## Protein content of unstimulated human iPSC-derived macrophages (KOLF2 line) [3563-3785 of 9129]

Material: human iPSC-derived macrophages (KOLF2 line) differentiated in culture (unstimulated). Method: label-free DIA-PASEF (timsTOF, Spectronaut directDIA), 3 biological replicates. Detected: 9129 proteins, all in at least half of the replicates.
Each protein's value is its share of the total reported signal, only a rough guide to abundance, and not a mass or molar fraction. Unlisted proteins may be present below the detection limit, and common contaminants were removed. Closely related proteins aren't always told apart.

rank,gene,description,amount (ppm)
3563,ATG3,Ubiquitin-like-conjugating enzyme ATG3,32
3564,WDR18,WD repeat-containing protein 18,32
3565,IRF8,Interferon regulatory factor 8,32
3566,PTK7,Inactive tyrosine-protein kinase 7,32
3567,TIMELESS,Protein timeless homolog,32
3568,JUNB,Transcription factor JunB,32
3569,ATP2A3,Sarcoplasmic/endoplasmic reticulum calcium ATPase 3,32
3570,CHCHD6,MICOS complex subunit MIC25,32
3571,LIG4,DNA ligase 4,32
3572,STAU2,Double-stranded RNA-binding protein Staufen homolog 2,32
3573,PAXIP1,PAX-interacting protein 1,32
3574,DEF6,Differentially expressed in FDCP 6 homolog,32
3575,PPIL2,RING-type E3 ubiquitin-protein ligase PPIL2,32
3576,SPG7,Mitochondrial inner membrane m-AAA protease component paraplegin,32
3577,GUK1,Guanylate kinase,32
3578,USF3,Basic helix-loop-helix domain-containing protein USF3,32
3579,HFE,Hereditary hemochromatosis protein,32
3580,POMP,Proteasome maturation protein,32
3581,UBASH3B,Ubiquitin-associated and SH3 domain-containing protein B,32
3582,LOX,Protein-lysine 6-oxidase,32
3583,POFUT1,GDP-fucose protein O-fucosyltransferase 1,32
3584,AATF,Protein AATF,32
3585,BRAP,BRCA1-associated protein,32
3586,RMDN2,Regulator of microtubule dynamics protein 2,32
3587,TATDN1,Deoxyribonuclease TATDN1,32
3588,VKORC1L1,Vitamin K epoxide reductase complex subunit 1-like protein 1,32
3589,PRKAG1,5'-AMP-activated protein kinase subunit gamma-1,32
3590,SKIC3,Superkiller complex protein 3,32
3591,HCLS1,Hematopoietic lineage cell-specific protein,32
3592,CLIP1,CAP-Gly domain-containing linker protein 1,32
3593,ARHGAP27,Rho GTPase-activating protein 27,32
3594,INTS1,Integrator complex subunit 1,32
3595,ATR,Serine/threonine-protein kinase ATR,32
3596,SHROOM3,Protein Shroom3,32
3597,PDAP1,28 kDa heat- and acid-stable phosphoprotein,32
3598,CPSF3,Cleavage and polyadenylation specificity factor subunit 3,32
3599,POP4,Ribonuclease P protein subunit p29,32
3600,NF1,Neurofibromin,32
3601,ZBTB48,Zinc finger and BTB domain-containing protein 48,32
3602,GORASP2,Golgi reassembly-stacking protein 2,32
3603,MYCBP,c-Myc-binding protein,32
3604,PLD1,Phospholipase D1,32
3605,DCTN6,Dynactin subunit 6,32
3606,NHLRC2,NHL repeat-containing protein 2,32
3607,STAU1,Double-stranded RNA-binding protein Staufen homolog 1,32
3608,CAAP1,Caspase activity and apoptosis inhibitor 1,32
3609,OSBPL9,Oxysterol-binding protein-related protein 9,32
3610,RHBDF2,Inactive rhomboid protein 2,32
3611,ITGAL,Integrin alpha-L,32
3612,IPO9,Importin-9,32
3613,DENND1B,DENN domain-containing protein 1B,32
3614,YTHDF3,YTH domain-containing family protein 3,31
3615,RNF170,E3 ubiquitin-protein ligase RNF170,31
3616,FUOM,Fucose mutarotase,31
3617,SUPT5H,Transcription elongation factor SPT5,31
3618,SNTB2,Beta-2-syntrophin,31
3619,ERI3,ERI1 exoribonuclease 3,31
3620,AGFG1,Arf-GAP domain and FG repeat-containing protein 1,31
3621,NANP,N-acylneuraminate-9-phosphatase,31
3622,GOLIM4,Golgi integral membrane protein 4,31
3623,ARFIP1,Arfaptin-1,31
3624,DNAJC2,DnaJ homolog subfamily C member 2,31
3625,RPTOR,Regulatory-associated protein of mTOR,31
3626,SLC44A1,Choline transporter-like protein 1,31
3627,GTF3C2,General transcription factor 3C polypeptide 2,31
3628,PCM1,Pericentriolar material 1 protein,31
3629,BORCS7,BLOC-1-related complex subunit 7,31
3630,USP32,Ubiquitin carboxyl-terminal hydrolase 32,31
3631,SLC46A3,Lysosomal proton-coupled steroid conjugate and bile acid symporter SLC46A3,31
3632,APOBEC3C,DNA dC->dU-editing enzyme APOBEC-3C,31
3633,SPATS2L,SPATS2-like protein,31
3634,BST1,ADP-ribosyl cyclase/cyclic ADP-ribose hydrolase 2,31
3635,GLE1,mRNA export factor GLE1,31
3636,MPC2,Mitochondrial pyruvate carrier 2,31
3637,MAPK9,Mitogen-activated protein kinase 9,31
3638,PITHD1,PITH domain-containing protein 1,31
3639,MVD,Diphosphomevalonate decarboxylase,31
3640,OXSR1,Serine/threonine-protein kinase OSR1,31
3641,CD58,Lymphocyte function-associated antigen 3,31
3642,GSDMD,Gasdermin-D,31
3643,RHOT1,Mitochondrial Rho GTPase 1,31
3644,NRBF2,Nuclear receptor-binding factor 2,31
3645,TGOLN2,Trans-Golgi network integral membrane protein 2,31
3646,CDC40,Pre-mRNA-processing factor 17,31
3647,PRORP,Mitochondrial ribonuclease P catalytic subunit,31
3648,LUC7L3,Luc7-like protein 3,31
3649,HDHD3,Haloacid dehalogenase-like hydrolase domain-containing protein 3,31
3650,UBP1,Upstream-binding protein 1,31
3651,GGA3,ADP-ribosylation factor-binding protein GGA3,31
3652,PPP6R3,Serine/threonine-protein phosphatase 6 regulatory subunit 3,31
3653,PTP4A2,Protein tyrosine phosphatase type IVA 2,31
3654,MPEG1,Macrophage-expressed gene 1 protein,31
3655,AFAP1,Actin filament-associated protein 1,31
3656,STAM2,Signal transducing adapter molecule 2,31
3657,PDE6D,"Retinal rod rhodopsin-sensitive cGMP 3',5'-cyclic phosphodiesterase subunit delta",31
3658,CHM,Rab proteins geranylgeranyltransferase component A 1,31
3659,MALT1,Mucosa-associated lymphoid tissue lymphoma translocation protein 1,31
3660,LRRC40,Leucine-rich repeat-containing protein 40,31
3661,RILPL2,RILP-like protein 2,31
3662,EI24,Etoposide-induced protein 2.4 homolog,31
3663,LTB4R,Leukotriene B4 receptor 1,31
3664,RGS19,Regulator of G-protein signaling 19,31
3665,EXOSC1,Exosome complex component CSL4,31
3666,DHODH,"Dihydroorotate dehydrogenase (quinone), mitochondrial",31
3667,PPAN,Suppressor of SWI4 1 homolog,31
3668,CSNK2A2,Casein kinase II subunit alpha',31
3669,UTP18,U3 small nucleolar RNA-associated protein 18 homolog,31
3670,RABGGTB,Geranylgeranyl transferase type-2 subunit beta,31
3671,SYMPK,Symplekin,31
3672,TRIAP1,TP53-regulated inhibitor of apoptosis 1,31
3673,GHDC,GH3 domain-containing protein,30
3674,PPP1R10,Serine/threonine-protein phosphatase 1 regulatory subunit 10,30
3675,LRBA,Lipopolysaccharide-responsive and beige-like anchor protein,30
3676,MAN1A1,"Mannosyl-oligosaccharide 1,2-alpha-mannosidase IA",30
3677,DDX41,Probable ATP-dependent RNA helicase DDX41,30
3678,RCSD1,CapZ-interacting protein,30
3679,CD109,CD109 antigen,30
3680,COL18A1,Collagen alpha-1(XVIII) chain,30
3681,GBP2,Guanylate-binding protein 2,30
3682,INS-IGF2,"Insulin, isoform 2",30
3683,TBCK,TBC domain-containing protein kinase-like protein,30
3684,XRCC4,DNA repair protein XRCC4,30
3685,NOP16,Nucleolar protein 16,30
3686,NUDT19,Acyl-coenzyme A diphosphatase NUDT19,30
3687,ZC3H11A,Zinc finger CCCH domain-containing protein 11A,30
3688,MME,Neprilysin,30
3689,MYCBP2,E3 ubiquitin-protein ligase MYCBP2,30
3690,MTCH1,Mitochondrial carrier homolog 1,30
3691,PDRG1,p53 and DNA damage-regulated protein 1,30
3692,CDC34,Ubiquitin-conjugating enzyme E2 R1,30
3693,EGLN1,Egl nine homolog 1,30
3694,STT3A,Dolichyl-diphosphooligosaccharide--protein glycosyltransferase subunit STT3A,30
3695,RHOQ,Rho-related GTP-binding protein RhoQ,30
3696,ATXN10,Ataxin-10,30
3697,LILRA1,Leukocyte immunoglobulin-like receptor subfamily A member 1,30
3698,SIRT5,"NAD-dependent protein deacylase sirtuin-5, mitochondrial",30
3699,PRTFDC1,Phosphoribosyltransferase domain-containing protein 1,30
3700,TRMT61A,tRNA (adenine(58)-N(1))-methyltransferase catalytic subunit TRMT61A,30
3701,UPP1,Uridine phosphorylase 1,30
3702,LDLR,Low-density lipoprotein receptor,30
3703,PIK3C2A,Phosphatidylinositol 4-phosphate 3-kinase C2 domain-containing subunit alpha,30
3704,UBLCP1,Ubiquitin-like domain-containing CTD phosphatase 1,30
3705,PDCL3,Phosducin-like protein 3,30
3706,VTI1A,Vesicle transport through interaction with t-SNAREs homolog 1A,30
3707,INPP5F,Phosphatidylinositide phosphatase SAC2,30
3708,PRPF6,Pre-mRNA-processing factor 6,30
3709,AIDA,"Axin interactor, dorsalization-associated protein",30
3710,WDR46,WD repeat-containing protein 46,30
3711,TSC22D4,TSC22 domain family protein 4,30
3712,SIDT2,SID1 transmembrane family member 2,30
3713,BAG2,BAG family molecular chaperone regulator 2,30
3714,UHRF1,E3 ubiquitin-protein ligase UHRF1,30
3715,TIMM10,Mitochondrial import inner membrane translocase subunit Tim10,30
3716,GOLGA5,Golgin subfamily A member 5,30
3717,PGPEP1,Pyroglutamyl-peptidase 1,30
3718,MAPK13,Mitogen-activated protein kinase 13,30
3719,NIPBL,Nipped-B-like protein,30
3720,CTR9,RNA polymerase-associated protein CTR9 homolog,30
3721,NFYB,Nuclear transcription factor Y subunit beta,30
3722,NSA2,Ribosome biogenesis protein NSA2 homolog,30
3723,MAU2,MAU2 chromatid cohesion factor homolog,30
3724,HDDC3,"Guanosine-3',5'-bis(diphosphate) 3'-pyrophosphohydrolase MESH1",30
3725,PRKACA,cAMP-dependent protein kinase catalytic subunit alpha,30
3726,BORCS6,BLOC-1-related complex subunit 6,30
3727,WDR70,WD repeat-containing protein 70,30
3728,MUL1,Mitochondrial ubiquitin ligase activator of NFKB 1,30
3729,TRMT2A,tRNA (uracil-5-)-methyltransferase homolog A,30
3730,RRM1,Ribonucleoside-diphosphate reductase large subunit,30
3731,SH2B2,SH2B adapter protein 2,30
3732,ABHD17B,Alpha/beta hydrolase domain-containing protein 17B,30
3733,GEMIN8,Gem-associated protein 8,30
3734,TMEM87B,Transmembrane protein 87B,30
3735,PPIE,Peptidyl-prolyl cis-trans isomerase E,30
3736,UBE4B,Ubiquitin conjugation factor E4 B,30
3737,MED31,Mediator of RNA polymerase II transcription subunit 31,30
3738,EXOC6,Exocyst complex component 6,30
3739,SREK1,Splicing regulatory glutamine/lysine-rich protein 1,30
3740,YIPF3,Protein YIPF3,30
3741,REPS1,RalBP1-associated Eps domain-containing protein 1,30
3742,LMF1,Lipase maturation factor 1,29
3743,ANAPC4,Anaphase-promoting complex subunit 4,29
3744,EHHADH,Peroxisomal bifunctional enzyme,29
3745,THBS1,Thrombospondin-1,29
3746,RPL26L1,Ribosomal protein uL24-like,29
3747,CUL1,Cullin-1,29
3748,CYRIA,CYFIP-related Rac1 interactor A,29
3749,TATDN3,Deoxyribonuclease TATDN3,29
3750,COQ8B,"Atypical kinase COQ8B, mitochondrial",29
3751,DDX24,ATP-dependent RNA helicase DDX24,29
3752,PATL1,Protein PAT1 homolog 1,29
3753,XPO5,Exportin-5,29
3754,POMGNT2,"Protein O-linked-mannose beta-1,4-N-acetylglucosaminyltransferase 2",29
3755,PSPH,Phosphoserine phosphatase,29
3756,EMC4,ER membrane protein complex subunit 4,29
3757,TXNDC11,Thioredoxin domain-containing protein 11,29
3758,LILRB4,Leukocyte immunoglobulin-like receptor subfamily B member 4,29
3759,UBA3,NEDD8-activating enzyme E1 catalytic subunit,29
3760,GMPR2,GMP reductase 2,29
3761,TMT1A,Thiol S-methyltransferase TMT1A,29
3762,BID,BH3-interacting domain death agonist,29
3763,EMC9,ER membrane protein complex subunit 9,29
3764,MRPS30,Large ribosomal subunit protein mL65,29
3765,MLYCD,"Malonyl-CoA decarboxylase, mitochondrial",29
3766,WBP11,WW domain-binding protein 11,29
3767,HSD17B8,(3R)-3-hydroxyacyl-CoA dehydrogenase,29
3768,UBE4A,Ubiquitin conjugation factor E4 A,29
3769,TRAPPC10,Trafficking protein particle complex subunit 10,29
3770,UBE2O,(E3-independent) E2 ubiquitin-conjugating enzyme,29
3771,CD248,Endosialin,29
3772,GPAT4,Glycerol-3-phosphate acyltransferase 4,29
3773,FPGT,Fucose-1-phosphate guanylyltransferase,29
3774,PSAT1,Phosphoserine aminotransferase,29
3775,SLC12A7,Solute carrier family 12 member 7,29
3776,MBD1,Methyl-CpG-binding domain protein 1,29
3777,PALLD,Palladin,29
3778,GTF3C4,General transcription factor 3C polypeptide 4,29
3779,TMEM163,Transmembrane protein 163,29
3780,DOK1,Docking protein 1,29
3781,SMARCAL1,SWI/SNF-related matrix-associated actin-dependent regulator of chromatin subfamily A-like protein 1,29
3782,ITPRIP,"Inositol 1,4,5-trisphosphate receptor-interacting protein",29
3783,CCDC88A,Girdin,29
3784,CKLF,Chemokine-like factor,29
3785,FOXJ2,Forkhead box protein J2,29